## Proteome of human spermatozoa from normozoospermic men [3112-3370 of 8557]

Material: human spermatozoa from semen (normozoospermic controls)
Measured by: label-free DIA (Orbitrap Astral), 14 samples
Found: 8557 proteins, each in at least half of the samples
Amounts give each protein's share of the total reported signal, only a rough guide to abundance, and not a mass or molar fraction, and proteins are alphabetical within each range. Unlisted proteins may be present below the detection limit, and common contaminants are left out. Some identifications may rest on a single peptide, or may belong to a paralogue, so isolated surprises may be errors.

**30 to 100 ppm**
{"gene": "ABCF2", "protein name": "ATP-binding cassette sub-family F member 2"}
{"gene": "ABHD17B", "protein name": "Alpha/beta hydrolase domain-containing protein 17B"}
{"gene": "ADAM9", "protein name": "Disintegrin and metalloproteinase domain-containing protein 9"}
{"gene": "AKAP1", "protein name": "A-kinase anchor protein 1, mitochondrial"}
{"gene": "ALDH16A1", "protein name": "Aldehyde dehydrogenase family 16 member A1"}
{"gene": "ALG12", "protein name": "Dol-P-Man:Man(7)GlcNAc(2)-PP-Dol alpha-1,6-mannosyltransferase"}
{"gene": "ALKBH7", "protein name": "Alpha-ketoglutarate-dependent dioxygenase alkB homolog 7, mitochondrial"}
{"gene": "ALS2", "protein name": "Alsin"}
{"gene": "ANO7", "protein name": "Anoctamin-7"}
{"gene": "ANOS1", "protein name": "Anosmin-1"}
{"gene": "AP4E1", "protein name": "AP-4 complex subunit epsilon-1"}
{"gene": "APP", "protein name": "Amyloid-beta precursor protein"}
{"gene": "ARHGEF6", "protein name": "Rho guanine nucleotide exchange factor 6"}
{"gene": "ASMTL", "protein name": "Probable bifunctional dTTP/UTP pyrophosphatase/methyltransferase protein"}
{"gene": "ATP5MC2", "protein name": "ATP synthase F(0) complex subunit C2, mitochondrial"}
{"gene": "AXDND1", "protein name": "Axonemal dynein light chain domain-containing protein 1"}
{"gene": "B4GALT5", "protein name": "Beta-1,4-galactosyltransferase 5"}
{"gene": "BACH1", "protein name": "Transcription regulator protein BACH1"}
{"gene": "BAX", "protein name": "Apoptosis regulator BAX"}
{"gene": "BCL2L1", "protein name": "Bcl-2-like protein 1"}
{"gene": "BDH2", "protein name": "Dehydrogenase/reductase SDR family member 6"}
{"gene": "BRI3", "protein name": "Membrane protein BRI3"}
{"gene": "C12orf71", "protein name": "Uncharacterized protein C12orf71"}
{"gene": "C9orf72", "protein name": "Guanine nucleotide exchange factor C9orf72"}
{"gene": "CARS2", "protein name": "Probable cysteine--tRNA ligase, mitochondrial"}
{"gene": "CATSPER2", "protein name": "Cation channel sperm-associated protein 2"}
{"gene": "CBLN1", "protein name": "Cerebellin-1"}
{"gene": "CBY3", "protein name": "Sperm annulus positionning complex subunit Chibby3"}
{"gene": "CCDC126", "protein name": "Coiled-coil domain-containing protein 126"}
{"gene": "CCDC150", "protein name": "Coiled-coil domain-containing protein 150"}
{"gene": "CCDC158", "protein name": "Coiled-coil domain-containing protein 158"}
{"gene": "CCDC196", "protein name": "Coiled-coil domain-containing protein 196"}
{"gene": "CCDC91", "protein name": "Coiled-coil domain-containing protein 91"}
{"gene": "CD2AP", "protein name": "CD2-associated protein"}
{"gene": "CDK16", "protein name": "Cyclin-dependent kinase 16"}
{"gene": "CFAP300", "protein name": "Cilia- and flagella-associated protein 300"}
{"gene": "CHAC2", "protein name": "Glutathione-specific gamma-glutamylcyclotransferase 2"}
{"gene": "CHADL", "protein name": "Chondroadherin-like protein"}
{"gene": "CHKA", "protein name": "Choline kinase alpha"}
{"gene": "CHUK", "protein name": "Inhibitor of nuclear factor kappa-B kinase subunit alpha"}
{"gene": "CIAO3", "protein name": "Cytosolic iron-sulfur assembly component 3"}
{"gene": "CIBAR1", "protein name": "CBY1-interacting BAR domain-containing protein 1"}
{"gene": "CKAP5", "protein name": "Cytoskeleton-associated protein 5"}
{"gene": "CNBD2", "protein name": "Cyclic nucleotide-binding domain-containing protein 2"}
{"gene": "CNOT10", "protein name": "CCR4-NOT transcription complex subunit 10"}
{"gene": "COL4A1", "protein name": "Collagen alpha-1(IV) chain"}
{"gene": "CPLANE1", "protein name": "Ciliogenesis and planar polarity effector 1"}
{"gene": "CPQ", "protein name": "Carboxypeptidase Q"}
{"gene": "CRABP2", "protein name": "Cellular retinoic acid-binding protein 2"}
{"gene": "CTAGE15", "protein name": "cTAGE family member 15"}
{"gene": "CUL4B", "protein name": "Cullin-4B"}
{"gene": "CUTA", "protein name": "Protein CutA"}
{"gene": "CYRIA", "protein name": "CYFIP-related Rac1 interactor A"}
{"gene": "DCTN6", "protein name": "Dynactin subunit 6"}
{"gene": "DDX3Y", "protein name": "ATP-dependent RNA helicase DDX3Y"}
{"gene": "DEFB118", "protein name": "Defensin beta 118"}
{"gene": "DHX29", "protein name": "ATP-dependent RNA helicase DHX29"}
{"gene": "DHX30", "protein name": "ATP-dependent RNA helicase DHX30"}
{"gene": "DHX32", "protein name": "Putative pre-mRNA-splicing factor ATP-dependent RNA helicase DHX32"}
{"gene": "DNAJC10", "protein name": "DnaJ homolog subfamily C member 10"}
{"gene": "DSPP", "protein name": "Dentin sialophosphoprotein"}
{"gene": "DYNLT3", "protein name": "Dynein light chain Tctex-type 3"}
{"gene": "EEF1A2", "protein name": "Elongation factor 1-alpha 2"}
{"gene": "EIF1AX", "protein name": "Eukaryotic translation initiation factor 1A, X-chromosomal"}
{"gene": "EIF4A3", "protein name": "Eukaryotic initiation factor 4A-III"}
{"gene": "EMC6", "protein name": "ER membrane protein complex subunit 6"}
{"gene": "EML5", "protein name": "Echinoderm microtubule-associated protein-like 5"}
{"gene": "ENO4", "protein name": "Enolase 4"}
{"gene": "FAM177A1", "protein name": "Protein FAM177A1"}
{"gene": "FAM241B", "protein name": "Protein FAM241B"}
{"gene": "FBXO36", "protein name": "F-box only protein 36"}
{"gene": "FDPS", "protein name": "Farnesyl pyrophosphate synthase"}
{"gene": "FNTB", "protein name": "Protein farnesyltransferase subunit beta"}
{"gene": "GBE1", "protein name": "1,4-alpha-glucan-branching enzyme"}
{"gene": "GINM1", "protein name": "Glycoprotein integral membrane protein 1"}
{"gene": "GLRX", "protein name": "Glutaredoxin-1"}
{"gene": "GLTP", "protein name": "Glycolipid transfer protein"}
{"gene": "GP2", "protein name": "Pancreatic secretory granule membrane major glycoprotein GP2"}
{"gene": "GSTK1", "protein name": "Glutathione S-transferase kappa 1"}
{"gene": "H2AC21", "protein name": "Histone H2A type 2-B"}
{"gene": "HGS", "protein name": "Hepatocyte growth factor-regulated tyrosine kinase substrate"}
{"gene": "HMGB2", "protein name": "High mobility group protein B2"}
{"gene": "HNRNPD", "protein name": "Heterogeneous nuclear ribonucleoprotein D0"}
{"gene": "HSF2BP", "protein name": "Heat shock factor 2-binding protein"}
{"gene": "IFT46", "protein name": "Intraflagellar transport protein 46 homolog"}
{"gene": "IGBP1C", "protein name": "Immunoglobulin-binding protein 1 family member C"}
{"gene": "IGHA1", "protein name": "Immunoglobulin heavy constant alpha 1"}
{"gene": "INPPL1", "protein name": "Phosphatidylinositol 3,4,5-trisphosphate 5-phosphatase 2"}
{"gene": "IPO11", "protein name": "Importin-11"}
{"gene": "IPO8", "protein name": "Importin-8"}
{"gene": "IRF3", "protein name": "Interferon regulatory factor 3"}
{"gene": "ITGB2", "protein name": "Integrin beta-2"}
{"gene": "KDELR2", "protein name": "ER lumen protein-retaining receptor 2"}
{"gene": "KGD4", "protein name": "Alpha-ketoglutarate dehydrogenase component 4"}
{"gene": "KIAA0319L", "protein name": "Dyslexia-associated protein KIAA0319-like protein"}
{"gene": "KIF9", "protein name": "Kinesin-like protein KIF9"}
{"gene": "KLC2", "protein name": "Kinesin light chain 2"}
{"gene": "LOXL4", "protein name": "Lysyl oxidase homolog 4"}
{"gene": "LRRC45", "protein name": "Leucine-rich repeat-containing protein 45"}
{"gene": "LSM2", "protein name": "U6 snRNA-associated Sm-like protein LSm2"}
{"gene": "LSM7", "protein name": "U6 snRNA-associated Sm-like protein LSm7"}
{"gene": "LXN", "protein name": "Latexin"}
{"gene": "MAEA", "protein name": "E3 ubiquitin-protein transferase MAEA"}
{"gene": "MAGED1", "protein name": "Melanoma-associated antigen D1"}
{"gene": "MAPK14", "protein name": "Mitogen-activated protein kinase 14"}
{"gene": "MCFD2", "protein name": "Multiple coagulation factor deficiency protein 2"}
{"gene": "MCUR1", "protein name": "Mitochondrial calcium uniporter regulator 1"}
{"gene": "ME1", "protein name": "NADP-dependent malic enzyme"}
{"gene": "MEIOC", "protein name": "Meiosis-specific coiled-coil domain-containing protein MEIOC"}
{"gene": "MGAT5", "protein name": "Alpha-1,6-mannosylglycoprotein 6-beta-N-acetylglucosaminyltransferase A"}
{"gene": "MGST3", "protein name": "Glutathione S-transferase 3, mitochondrial"}
{"gene": "MIEN1", "protein name": "Migration and invasion enhancer 1"}
{"gene": "MLST8", "protein name": "Target of rapamycin complex subunit LST8"}
{"gene": "MMP24OS", "protein name": "Protein MMP24OS"}
{"gene": "MMP7", "protein name": "Matrilysin"}
{"gene": "MRPL46", "protein name": "Large ribosomal subunit protein mL46"}
{"gene": "MTCH1", "protein name": "Mitochondrial carrier homolog 1"}
{"gene": "MTPN", "protein name": "Myotrophin"}
{"gene": "MYCBP2", "protein name": "E3 ubiquitin-protein ligase MYCBP2"}
{"gene": "NAPEPLD", "protein name": "N-acyl-phosphatidylethanolamine-hydrolyzing phospholipase D"}
{"gene": "NDUFAF5", "protein name": "Arginine-hydroxylase NDUFAF5, mitochondrial"}
{"gene": "NEXMIF", "protein name": "Neurite extension and migration factor"}
{"gene": "NME3", "protein name": "Nucleoside diphosphate kinase 3"}
{"gene": "NUDCD2", "protein name": "NudC domain-containing protein 2"}
{"gene": "NUDT12", "protein name": "NAD-capped RNA hydrolase NUDT12"}
{"gene": "NUDT5", "protein name": "ADP-sugar pyrophosphatase"}
{"gene": "ODR4", "protein name": "Protein odr-4 homolog"}
{"gene": "OTUD6A", "protein name": "OTU domain-containing protein 6A"}
{"gene": "P0DOX2", "protein name": "Immunoglobulin alpha-2 heavy chain"}
{"gene": "PACS2", "protein name": "Phosphofurin acidic cluster sorting protein 2"}
{"gene": "PARP10", "protein name": "Protein mono-ADP-ribosyltransferase PARP10"}
{"gene": "PCCB", "protein name": "Propionyl-CoA carboxylase beta chain, mitochondrial"}
{"gene": "PCM1", "protein name": "Pericentriolar material 1 protein"}
{"gene": "PDE12", "protein name": "2',5'-phosphodiesterase 12"}
{"gene": "PFDN2", "protein name": "Prefoldin subunit 2"}
{"gene": "PICK1", "protein name": "PRKCA-binding protein"}
{"gene": "PIGS", "protein name": "GPI-anchor transamidase component PIGS"}
{"gene": "PIWIL1", "protein name": "Piwi-like protein 1"}
{"gene": "PLEC", "protein name": "Plectin"}
{"gene": "PLG", "protein name": "Plasminogen"}
{"gene": "PLP2", "protein name": "Proteolipid protein 2"}
{"gene": "PLPBP", "protein name": "Pyridoxal phosphate homeostasis protein"}
{"gene": "PLS3", "protein name": "Plastin-3"}
{"gene": "PPIL1", "protein name": "Peptidyl-prolyl cis-trans isomerase-like 1"}
{"gene": "PPM1G", "protein name": "Protein phosphatase 1G"}
{"gene": "PPP2R2C", "protein name": "Serine/threonine-protein phosphatase 2A 55 kDa regulatory subunit B gamma isoform"}
{"gene": "PPP3R2", "protein name": "Calcineurin subunit B type 2"}
{"gene": "PRPH", "protein name": "Peripherin"}
{"gene": "PTDSS1", "protein name": "Phosphatidylserine synthase 1"}
{"gene": "PTPN23", "protein name": "Tyrosine-protein phosphatase non-receptor type 23"}
{"gene": "PTRH2", "protein name": "Peptidyl-tRNA hydrolase 2, mitochondrial"}
{"gene": "RABGAP1", "protein name": "Rab GTPase-activating protein 1"}
{"gene": "RABIF", "protein name": "Guanine nucleotide exchange factor MSS4"}
{"gene": "RAC2", "protein name": "Ras-related C3 botulinum toxin substrate 2"}
{"gene": "RAD50", "protein name": "DNA repair protein RAD50"}
{"gene": "RALGPS2", "protein name": "Ras-specific guanine nucleotide-releasing factor RalGPS2"}
{"gene": "RNF138", "protein name": "E3 ubiquitin-protein ligase RNF138"}
{"gene": "RO60", "protein name": "RNA-binding protein RO60"}
{"gene": "RPL36", "protein name": "Large ribosomal subunit protein eL36"}
{"gene": "RRAGB", "protein name": "Ras-related GTP-binding protein B"}
{"gene": "RRAGC", "protein name": "Ras-related GTP-binding protein C"}
{"gene": "RTRAF", "protein name": "RNA transcription, translation and transport factor protein"}
{"gene": "SARS2", "protein name": "Serine--tRNA ligase, mitochondrial"}
{"gene": "SCYL1", "protein name": "N-terminal kinase-like protein"}
{"gene": "SDC1", "protein name": "Syndecan-1"}
{"gene": "SEMA3F", "protein name": "Semaphorin-3F"}
{"gene": "SENP8", "protein name": "Sentrin-specific protease 8"}
{"gene": "SERPINH1", "protein name": "Serpin H1"}
{"gene": "SFPQ", "protein name": "Splicing factor, proline- and glutamine-rich"}
{"gene": "SLC12A6", "protein name": "Solute carrier family 12 member 6"}
{"gene": "SLC25A44", "protein name": "Solute carrier family 25 member 44"}
{"gene": "SLC30A3", "protein name": "Probable proton-coupled zinc antiporter SLC30A3"}
{"gene": "SLC30A7", "protein name": "Zinc transporter 7"}
{"gene": "SLC3A2", "protein name": "Amino acid transporter heavy chain SLC3A2"}
{"gene": "SLC5A6", "protein name": "Sodium-dependent multivitamin transporter"}
{"gene": "SLIT2", "protein name": "Slit homolog 2 protein"}
{"gene": "SLPI", "protein name": "Antileukoproteinase"}
{"gene": "SMTNL2", "protein name": "Smoothelin-like protein 2"}
{"gene": "SNAP29", "protein name": "Synaptosomal-associated protein 29"}
{"gene": "SOD3", "protein name": "Extracellular superoxide dismutase [Cu-Zn]"}
{"gene": "SPADH", "protein name": "CUB domain-containing protein"}
{"gene": "SPART", "protein name": "Spartin"}
{"gene": "SPATA31J1", "protein name": "Putative protein SPATA31J1"}
{"gene": "SPINT2", "protein name": "Kunitz-type protease inhibitor 2"}
{"gene": "STK31", "protein name": "Serine/threonine-protein kinase 31"}
{"gene": "STX7", "protein name": "Syntaxin-7"}
{"gene": "STX8", "protein name": "Syntaxin-8"}
{"gene": "SYTL1", "protein name": "Synaptotagmin-like protein 1"}
{"gene": "TARDBP", "protein name": "TAR DNA-binding protein 43"}
{"gene": "TBC1D23", "protein name": "TBC1 domain family member 23"}
{"gene": "TBC1D4", "protein name": "TBC1 domain family member 4"}
{"gene": "TBC1D7", "protein name": "TBC1 domain family member 7"}
{"gene": "THG1L", "protein name": "Probable tRNA(His) guanylyltransferase"}
{"gene": "TIMM22", "protein name": "Mitochondrial import inner membrane translocase subunit Tim22"}
{"gene": "TMC4", "protein name": "Voltage-gated chloride channel TMC4"}
{"gene": "TMEM147", "protein name": "BOS complex subunit TMEM147"}
{"gene": "TMEM245", "protein name": "Transmembrane protein 245"}
{"gene": "TMEM87A", "protein name": "Transmembrane protein 87A"}
{"gene": "TMOD3", "protein name": "Tropomodulin-3"}
{"gene": "TMX3", "protein name": "Protein disulfide-isomerase TMX3"}
{"gene": "TRIM21", "protein name": "E3 ubiquitin-protein ligase TRIM21"}
{"gene": "TRPC4/TRPC5", "protein name": "Short transient receptor potential channel 4"}
{"gene": "TSC2", "protein name": "Tuberin"}
{"gene": "TSPY9/TSPY2/TSPY3/…", "protein name": "Testis-specific Y-encoded protein 9"}
{"gene": "TTC1", "protein name": "Tetratricopeptide repeat protein 1"}
{"gene": "TUBGCP3", "protein name": "Gamma-tubulin complex component 3"}
{"gene": "TUSC3", "protein name": "Dolichyl-diphosphooligosaccharide--protein glycosyltransferase subunit TUSC3"}
{"gene": "TXNRD3", "protein name": "Thioredoxin reductase 3"}
{"gene": "UBA7", "protein name": "Ubiquitin-like modifier-activating enzyme 7"}
{"gene": "UBL3", "protein name": "Ubiquitin-like protein 3"}
{"gene": "UFC1", "protein name": "Ubiquitin-fold modifier-conjugating enzyme 1"}
{"gene": "UFD1", "protein name": "Ubiquitin recognition factor in ER-associated degradation protein 1"}
{"gene": "VPS39", "protein name": "Vam6/Vps39-like protein"}
{"gene": "VPS41", "protein name": "Vacuolar protein sorting-associated protein 41 homolog"}
{"gene": "VPS52", "protein name": "Vacuolar protein sorting-associated protein 52 homolog"}
{"gene": "VTI1A", "protein name": "Vesicle transport through interaction with t-SNAREs homolog 1A"}
{"gene": "WASL", "protein name": "Actin nucleation-promoting factor WASL"}
{"gene": "WRAP73", "protein name": "WD repeat-containing protein WRAP73"}
{"gene": "YBEY", "protein name": "Endoribonuclease YbeY"}
{"gene": "YBX2", "protein name": "Y-box-binding protein 2"}
{"gene": "YIPF5", "protein name": "Protein YIPF5"}
{"gene": "YIPF6", "protein name": "Protein YIPF6"}

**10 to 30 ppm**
{"gene name": "ABHD2", "protein": "Monoacylglycerol lipase ABHD2"}
{"gene name": "ALG13", "protein": "UDP-N-acetylglucosamine transferase subunit ALG13"}
{"gene name": "ATP6V1F", "protein": "V-type proton ATPase subunit F"}
{"gene name": "DDX5", "protein": "Probable ATP-dependent RNA helicase DDX5"}
{"gene name": "FAM187B", "protein": "Protein FAM187B"}
{"gene name": "FAM83H", "protein": "Protein FAM83H"}
{"gene name": "FDX2", "protein": "Ferredoxin-2, mitochondrial"}
{"gene name": "GBA1", "protein": "Lysosomal acid glucosylceramidase"}
{"gene name": "GFOD2", "protein": "Glucose-fructose oxidoreductase domain-containing protein 2"}
{"gene name": "H1-5", "protein": "Histone H1.5"}
{"gene name": "HIKESHI", "protein": "Protein Hikeshi"}
{"gene name": "HLCS", "protein": "Biotin--protein ligase"}
{"gene name": "HMGB4", "protein": "High mobility group protein B4"}
{"gene name": "IGKC", "protein": "Immunoglobulin kappa constant"}
{"gene name": "IP6K1", "protein": "Inositol hexakisphosphate kinase 1"}
{"gene name": "ITGAE", "protein": "Integrin alpha-E"}
{"gene name": "ITPRIPL1", "protein": "Inositol 1,4,5-trisphosphate receptor-interacting protein-like 1"}
{"gene name": "KATNB1", "protein": "Katanin p80 WD40 repeat-containing subunit B1"}
{"gene name": "LSM6", "protein": "U6 snRNA-associated Sm-like protein LSm6"}
{"gene name": "MKRN2", "protein": "E3 ubiquitin-protein ligase makorin-2"}
{"gene name": "NCDN", "protein": "Neurochondrin"}
{"gene name": "NRBP2", "protein": "Nuclear receptor-binding protein 2"}
{"gene name": "PEMT", "protein": "Phosphatidylethanolamine N-methyltransferase"}
{"gene name": "PGPEP1", "protein": "Pyroglutamyl-peptidase 1"}
{"gene name": "PPP1R36", "protein": "Protein phosphatase 1 regulatory subunit 36"}
{"gene name": "PTBP3", "protein": "Polypyrimidine tract-binding protein 3"}
{"gene name": "RPS17", "protein": "Small ribosomal subunit protein eS17"}
{"gene name": "SAP18", "protein": "Histone deacetylase complex subunit SAP18"}
{"gene name": "SELENOT", "protein": "Thioredoxin reductase-like selenoprotein T"}
{"gene name": "SEMA3D", "protein": "Semaphorin-3D"}
{"gene name": "SQSTM1", "protein": "Sequestosome-1"}
{"gene name": "TGOLN2", "protein": "Trans-Golgi network integral membrane protein 2"}
{"gene name": "TMX2", "protein": "Thioredoxin-related transmembrane protein 2"}
{"gene name": "TOR1B", "protein": "Torsin-1B"}
{"gene name": "UBE2L5", "protein": "Ubiquitin-conjugating enzyme E2 L5"}
{"gene name": "WDR54", "protein": "WD repeat-containing protein 54"}
{"gene name": "ZC3H7B", "protein": "Zinc finger CCCH domain-containing protein 7B"}